== Thiopurine S-methyltransferase (TPMT), Sus scrofa ==

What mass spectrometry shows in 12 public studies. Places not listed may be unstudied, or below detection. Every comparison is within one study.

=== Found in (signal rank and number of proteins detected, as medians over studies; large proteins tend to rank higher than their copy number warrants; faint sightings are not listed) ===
kidney | no. 670 of 3300 (1 study)
caudate nucleus | no. 1000 of 5100 (1 study)
cerebral cortex | no. 1200 of 4600 (1 study)
endometrium | no. 1400 of 5100 (1 study)
anterior pituitary cells | no. 1600 of 6400 (1 study)
liver | no. 1300 of 3700 (2 studies, 1100 to 1500)
pancreatic ductal organoids | no. 3300 of 8300 (1 study)
pancreas | no. 2900 of 6500 (2 studies, 2900 to 3000)
left atrium | no. 3400 of 5200 (1 study)
longissimus dorsi muscle | no. 3400 of 5100 (1 study)
left ventricle | no. 3400 of 5000 (1 study)
right ventricle | no. 3500 of 5000 (1 study)

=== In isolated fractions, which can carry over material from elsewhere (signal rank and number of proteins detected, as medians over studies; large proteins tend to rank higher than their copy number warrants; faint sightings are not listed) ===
kidney, cytosol | no. 210 of 1600 (1 study)
liver, cytosol | no. 330 of 1300 (1 study)